SARS1 Serine--tRNA ligase, cytoplasmic in Macaca fascicularis

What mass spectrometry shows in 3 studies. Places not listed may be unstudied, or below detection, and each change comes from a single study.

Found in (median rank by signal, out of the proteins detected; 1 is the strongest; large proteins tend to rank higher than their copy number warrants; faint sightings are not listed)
• spinal cord	no. 240 of 5200 (1 study)
• cerebral cortex	no. 500 of 5300 (1 study)
• liver	no. 560 of 4300 (1 study)

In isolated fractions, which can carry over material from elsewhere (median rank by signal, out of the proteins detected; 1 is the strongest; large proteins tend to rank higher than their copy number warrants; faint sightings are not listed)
• cerebral cortex, synaptosomes	no. 1200 of 7900 (1 study)